LNCaP prostate cancer cells versus benign RWPE-1 prostate epithelial cells [1-472 of 3306]

The androgen-responsive prostate adenocarcinoma line LNCaP was compared with RWPE-1, a non-malignant prostate epithelial line immortalized with human papillomavirus 18. Both were grown in minimum essential medium with fetal bovine serum. Because these are unrelated cell lines, the differences combine malignancy, lineage state and each line's own history.

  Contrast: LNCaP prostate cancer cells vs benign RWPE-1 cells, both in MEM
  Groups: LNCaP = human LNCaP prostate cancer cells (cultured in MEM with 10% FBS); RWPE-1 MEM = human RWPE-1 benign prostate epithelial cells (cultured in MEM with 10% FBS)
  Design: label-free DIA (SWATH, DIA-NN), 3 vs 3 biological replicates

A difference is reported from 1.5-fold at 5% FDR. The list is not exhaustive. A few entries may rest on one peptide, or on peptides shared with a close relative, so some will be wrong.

Of 6743 proteins tested, 1568 were higher and 1738 lower in “LNCaP” than in “RWPE-1 MEM”.

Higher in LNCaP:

| Gene | Factor |
| --- | --- |
| MARCKSL1 | 51x |
| ARG2 | 46x |
| RPL22L1 | 40x |
| RAB3B | 32x |
| CAB39L | 31x |
| MB | 25x |
| TM7SF2 | 21x |
| ALDH5A1 | 20x |
| FECH | 19x |
| RBM24 | 18x |
| GSTM3 | 16x |
| HSD11B2 | 16x |
| PLPP1 | 16x |
| SCCPDH | 15x |
| UAP1 | 15x |
| EPHX2 | 15x |
| SIAE | 14x |
| SELENBP1 | 13x |
| SORD | 12x |
| NUDT8 | 11x |
| PYCR1 | 11x |
| ASAH1 | 11x |
| PLGRKT | 11x |
| BPHL | 10x |
| CYB5A | 10x |
| CLN5 | 10x |
| CRYL1 | 9.7x |
| NAAA | 9.6x |
| NAGA | 9.5x |
| CHDH | 9.4x |
| SRR | 9x |
| FUCA1 | 8.7x |
| HID1 | 8.7x |
| B4GAT1 | 8.4x |
| NIPSNAP1 | 8.4x |
| CBS | 8.1x |
| CMBL | 8.1x |
| DDT | 8x |
| CAP2 | 7.9x |
| GAA | 7.8x |
| HDHD2 | 7.8x |
| ECHDC3 | 7.8x |
| RDH11 | 7.6x |
| GPT2 | 7.5x |
| CTBS | 7.4x |
| FGGY | 7.2x |
| UTRN | 7.2x |
| ALDH6A1 | 7.1x |
| SGSH | 7.1x |
| FMC1 | 7.1x |
| ASMTL | 7.1x |
| NT5DC2 | 7x |
| ABHD11 | 7x |
| DCXR | 7x |
| UBE2E2 | 7x |
| PDK1 | 7x |
| RAB3A | 6.9x |
| ACOT1 | 6.8x |
| DPP7 | 6.7x |
| TIMM8B | 6.7x |
| NADK2 | 6.5x |
| CKB | 6.5x |
| RAB3D | 6.4x |
| ACAA1 | 6.4x |
| TBX3 | 6.2x |
| CTH | 6.2x |
| CMC1 | 6.2x |
| MTARC1 | 6.1x |
| SERPINB6 | 6.1x |
| ACSM3 | 6.1x |
| SLC25A33 | 6x |
| SDSL | 6x |
| ASRGL1 | 6x |
| ABAT | 5.9x |
| LARS2 | 5.9x |
| DECR2 | 5.9x |
| ST3GAL1 | 5.8x |
| OXCT1 | 5.8x |
| MANBA | 5.8x |
| FAH | 5.7x |
| FBXO4 | 5.7x |
| PBK | 5.6x |
| SULT1A1 | 5.6x |
| ABCD1 | 5.5x |
| FAM210B | 5.5x |
| USP13 | 5.5x |
| TXNRD2 | 5.4x |
| SLC7A11 | 5.4x |
| MAP2K6 | 5.4x |
| SPATA20 | 5.3x |
| NAGLU | 5.3x |
| MAOA | 5.3x |
| CYB561 | 5.3x |
| CTSZ | 5.3x |
| MTARC2 | 5.2x |
| TTC38 | 5.2x |
| IVD | 5.2x |
| CHD1L | 5.1x |
| PCK2 | 5.1x |
| ATP1B1 | 5.1x |
| CISD3 | 5.1x |
| TBC1D24 | 5x |
| TRMU | 5x |
| CCDC51 | 5x |
| PSPH | 5x |
| HSCB | 5x |
| ARFGAP3 | 5x |
| TST | 5x |
| DHODH | 4.9x |
| ACADVL | 4.9x |
| MBOAT2 | 4.9x |
| NT5DC3 | 4.9x |
| COMT | 4.8x |
| HSD17B8 | 4.8x |
| CBR4 | 4.8x |
| DHFR | 4.8x |
| CDK5 | 4.8x |
| ACADSB | 4.8x |

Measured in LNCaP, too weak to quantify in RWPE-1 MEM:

| Gene name | Replicates detected |
| --- | --- |
| KLK3 | 3/3 |
| STEAP2 | 3/3 |
| HOGA1 | 3/3 |
| GAMT | 3/3 |
| MAGEA4 | 3/3 |
| AADAT | 3/3 |
| CLGN | 3/3 |
| MME | 3/3 |
| SPON2 | 3/3 |
| SLC45A3 | 3/3 |
| REEP6 | 3/3 |
| RPAIN | 3/3 |
| PRKACB | 3/3 |
| LIN7A | 3/3 |
| RPS4Y1 | 3/3 |
| TSPY9/TSPY2/TSPY3/… | 3/3 |
| FAAH | 3/3 |
| SEPTIN3 | 3/3 |
| MAGEA10 | 3/3 |
| DDX3Y | 3/3 |
| ABHD2 | 3/3 |
| KLK2 | 3/3 |
| AR | 3/3 |
| MAGEC2 | 3/3 |
| CERS4 | 3/3 |
| ARHGAP6 | 3/3 |
| SLC43A1 | 3/3 |
| RASSF3 | 3/3 |
| SEPTIN5 | 3/3 |
| LYRM1 | 3/3 |
| RAB6B | 3/3 |
| PPFIA2 | 3/3 |
| GCHFR | 3/3 |
| HSD3B7 | 3/3 |
| PRKAR2B | 3/3 |
| TMC4 | 3/3 |
| RAB39B | 3/3 |
| IGFBP2 | 3/3 |
| DPYSL4 | 3/3 |
| SARAF | 3/3 |
| GSTT2/GSTT2B | 3/3 |
| EHF | 3/3 |
| MSI1 | 3/3 |
| SYNGR1 | 3/3 |
| MAPK12 | 3/3 |
| SNTA1 | 3/3 |
| NEIL2 | 3/3 |
| EML1 | 3/3 |
| MAGEA3/MAGEA12 | 3/3 |
| GSTA1/GSTA2 | 3/3 |
| FAM216A | 3/3 |
| MAP9 | 3/3 |
| MAGEA6 | 3/3 |
| PFKFB4 | 3/3 |
| GASK1B | 3/3 |
| NXF2 | 3/3 |
| C3orf33 | 3/3 |
| FOXA1 | 3/3 |
| PTPRG | 3/3 |
| NKX3-1 | 3/3 |
| HOMER2 | 3/3 |
| FN1 | 3/3 |
| HOXB13 | 3/3 |
| ZNF595 | 3/3 |
| PTPRJ | 3/3 |
| C18orf32 | 3/3 |
| TC2N | 3/3 |
| HMGCS2 | 3/3 |
| CAPN5 | 3/3 |
| SLAIN1 | 3/3 |
| LRIG1 | 3/3 |
| FAM241B | 3/3 |
| NF2 | 3/3 |
| LRRC26 | 3/3 |
| DENND11 | 3/3 |
| P2RX4 | 3/3 |
| CERS1 | 3/3 |
| STX2 | 3/3 |
| NAALADL2 | 3/3 |
| TMEM263 | 3/3 |
| ARSD | 3/3 |
| ROGDI | 3/3 |
| RCAN3 | 3/3 |
| NAV1 | 3/3 |
| KIF5C | 3/3 |
| TTC7B | 3/3 |
| SGSM3 | 3/3 |
| SLC46A1 | 3/3 |
| MAPT | 3/3 |
| RAB26 | 3/3 |
| KBTBD11 | 3/3 |
| CPQ | 3/3 |
| NDN | 3/3 |
| C12orf57 | 3/3 |
| EOLA1/EOLA2 | 3/3 |
| ARR3 | 3/3 |
| GRB10 | 3/3 |
| PATZ1 | 3/3 |
| DDO | 3/3 |
| POLI | 3/3 |
| GPR158 | 3/3 |
| WDR35 | 3/3 |
| PARVB | 3/3 |
| APOBEC3G | 3/3 |
| NAPB | 3/3 |
| MAGEC1 | 3/3 |
| MPV17L | 3/3 |
| ANKRD40 | 3/3 |
| PHF12 | 3/3 |
| NAALAD2 | 3/3 |
| GGT7 | 3/3 |
| LIPT1 | 3/3 |
| ARSG | 3/3 |
| GUCY1A1 | 3/3 |
| HLA-DMA | 3/3 |
| DCP1B | 3/3 |
| UBR3 | 3/3 |
| PLA2G4A | 3/3 |

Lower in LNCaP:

| Symbol | Factor |
| --- | --- |
| SFN | 690x |
| H1-4 | 290x |
| RPL22 | 260x |
| ANXA2 | 180x |
| ANXA1 | 120x |
| GSTP1 | 73x |
| ANXA8 | 65x |
| PLP2 | 62x |
| CAPG | 46x |
| SLC7A5 | 42x |
| AHNAK | 34x |
| GCLC | 29x |
| AGR2 | 28x |
| ASS1 | 24x |
| IL18 | 22x |
| BCAM | 22x |
| GSN | 22x |
| IFIT2 | 21x |
| SERPINB5 | 20x |
| PDLIM1 | 19x |
| IGSF3 | 19x |
| NUCKS1 | 18x |
| CAST | 15x |
| S100A13 | 15x |
| LGALS1 | 15x |
| MYO3B | 15x |
| FAM83H | 14x |
| LASP1 | 14x |
| CDKN2A | 14x |
| MAP2 | 13x |
| CAPN2 | 12x |
| STARD13 | 12x |
| CRIP2 | 12x |
| IFIT5 | 12x |
| MVP | 12x |
| LRP10 | 12x |
| ACAA2 | 12x |
| AHNAK2 | 12x |
| SCRN1 | 12x |
| MYO1B | 11x |
| WLS | 11x |
| GNA13 | 11x |
| MFGE8 | 11x |
| IGF2BP3 | 11x |
| FSCN1 | 11x |
| HLA-A | 11x |
| IGF2BP2 | 10x |
| HP1BP3 | 10x |
| GLUL | 10x |
| MYOF | 10x |
| IFT52 | 9.9x |
| MEAK7 | 9.8x |
| RIPK4 | 9.4x |
| HLA-B | 9.4x |
| ALDH1A3 | 9.3x |
| DSP | 9.2x |
| H2AC4/H2AC25/H2AC6 | 9x |
| PLCD3 | 8.5x |
| ACSF2 | 8.4x |
| HSPB1 | 8.4x |
| PYGL | 8.3x |
| DPYSL5 | 8.3x |
| TJP2 | 8x |
| CD82 | 8x |
| SLC12A4 | 7.8x |
| KRT19 | 7.8x |
| SLC3A2 | 7.8x |
| SERPINH1 | 7.7x |
| LMNA | 7.4x |
| PLEC | 7.4x |
| ELAVL2 | 7.2x |
| DGKA | 7.2x |
| TMEM59 | 7x |
| PPIC | 7x |
| NEDD4 | 6.9x |
| NDFIP2 | 6.7x |
| TPBG | 6.7x |
| RAET1L/RAET1G/ULBP2 | 6.6x |
| TMBIM1 | 6.6x |
| H3-7 | 6.6x |
| EHD1 | 6.5x |
| H4C1 | 6.5x |
| OAT | 6.4x |
| EPHA2 | 6.4x |
| SEPTIN10 | 6.4x |
| BAG3 | 6.3x |
| ITM2B | 6.2x |
| H3-3A | 6.1x |
| STON2 | 6x |
| MVD | 5.9x |
| GRN | 5.9x |
| TAPBP | 5.9x |
| CORO1C | 5.8x |
| TRIM29 | 5.8x |
| RPLP1 | 5.8x |
| EGFR | 5.8x |
| COQ7 | 5.7x |
| EZR | 5.7x |
| FBXL18 | 5.7x |
| SLC25A24 | 5.7x |
| CRYBG1 | 5.7x |
| ERCC5 | 5.6x |
| GNA11 | 5.5x |
| CUTC | 5.5x |
| TUBB6 | 5.4x |
| LAMA5 | 5.4x |
| HNRNPH3 | 5.3x |
| PRKD2 | 5.3x |
| PLEKHA1 | 5.3x |
| PSMB9 | 5.3x |
| SUGT1 | 5.1x |
| MARCKS | 5.1x |
| PLEKHF1 | 5.1x |
| NHEJ1 | 5.1x |
| IQGAP1 | 5.1x |
| SYBU | 5.1x |
| SWAP70 | 5.1x |
| HPGD | 5x |

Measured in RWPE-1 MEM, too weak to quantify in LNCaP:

| Gene | Replicates detected |
| --- | --- |
| STOM | 3/3 |
| S100A2 | 3/3 |
| LGALS3 | 3/3 |
| PTGES | 3/3 |
| CAV1 | 3/3 |
| FABP5 | 3/3 |
| H1-3 | 3/3 |
| S100A6 | 3/3 |
| ANXA8L1 | 3/3 |
| HTATIP2 | 3/3 |
| GPNMB | 3/3 |
| ANXA3 | 3/3 |
| NNMT | 3/3 |
| ARHGDIB | 3/3 |
| NNT | 3/3 |
| GDA | 3/3 |
| CLIC3 | 3/3 |
| PDLIM4 | 3/3 |
| INPP1 | 3/3 |
| IFIT3 | 3/3 |
| GPRC5A | 3/3 |
| IL1RN | 3/3 |
| BASP1 | 3/3 |
| IVL | 3/3 |
| TMSB10 | 3/3 |
| ECHDC1 | 3/3 |
| HSPB8 | 3/3 |
| HMGA1 | 3/3 |
| SNCG | 3/3 |
| IGFBP3 | 3/3 |
| MSH6 | 3/3 |
| CYBRD1 | 3/3 |
| ALDH1A1 | 3/3 |
| CRABP2 | 3/3 |
| ERAP2 | 3/3 |
| IFI16 | 3/3 |
| PROCR | 3/3 |
| HPDL | 3/3 |
| SLC43A3 | 3/3 |
| GNAQ | 3/3 |
| CAVIN2 | 3/3 |
| GRB7 | 3/3 |
| PM20D2 | 3/3 |
| EHHADH | 3/3 |
| CD44 | 3/3 |
| TMEM40 | 3/3 |
| MAPK13 | 3/3 |
| SPART | 3/3 |
| SDC4 | 3/3 |
| LCN2 | 3/3 |
| PSCA | 3/3 |
| PPP1R14C | 3/3 |
| CWC25 | 3/3 |
| CDH3 | 3/3 |
| CPVL | 3/3 |
| FAM171A2 | 3/3 |
| IMUP | 3/3 |
| ACSS1 | 3/3 |
| UBE2L6 | 3/3 |
| UGT1A6 | 3/3 |
| MET | 3/3 |
| GSDME | 3/3 |
| ALPP | 3/3 |
| KCTD12 | 3/3 |
| MSH3 | 3/3 |
| TRIP6 | 3/3 |
| RAB7B | 3/3 |
| SNCA | 3/3 |
| CHURC1 | 3/3 |
| PALM2AKAP2 | 3/3 |
| TIMP3 | 3/3 |
| TP63 | 3/3 |
| CDKN1A | 3/3 |
| P3H2 | 3/3 |
| RPP25 | 3/3 |
| F3 | 3/3 |
| AUP1 | 3/3 |
| JUNB | 3/3 |
| LIPE | 3/3 |
| LAMB3 | 3/3 |
| RHOBTB3 | 3/3 |
| HPSE | 3/3 |
| CLDN1 | 3/3 |
| STAT6 | 3/3 |
| IFI30 | 3/3 |
| TRIM22 | 3/3 |
| GBP2 | 3/3 |
| BST2 | 3/3 |
| SLC16A7 | 3/3 |
| TOR4A | 3/3 |
| INA | 3/3 |
| CAVIN3 | 3/3 |
| AJUBA | 3/3 |
| LAMB1 | 3/3 |
| RAB34 | 3/3 |
| LAPTM4A | 3/3 |
| HMG20A | 3/3 |
| HTRA1 | 3/3 |
| TAGLN | 3/3 |
| UCHL1 | 3/3 |
| ACTN2 | 3/3 |
| LY6K | 3/3 |
| VSIR | 3/3 |
| MSLN | 3/3 |
| RASAL2 | 3/3 |
| LAMC2 | 3/3 |
| LXN | 3/3 |
| PSTPIP2 | 3/3 |
| CD109 | 3/3 |
| LPCAT2 | 3/3 |
| TINAGL1 | 3/3 |
| FBLN1 | 3/3 |
| PHLDA2 | 3/3 |
| SCEL | 3/3 |
| PLPP2 | 3/3 |
| S100A4 | 3/3 |
| CD55 | 3/3 |
| RHOF | 3/3 |

Prostate-specific antigen (KLK3), SLC45A3, STEAP2 and neprilysin are detected only in LNCaP, matching its androgen-driven luminal identity. 14-3-3 sigma and glutathione S-transferase P, both often silenced in prostate cancer, are far lower. Ribosomal protein eL22 is much lower while its paralog eL22-like is much higher, which suggests the paralog compensates.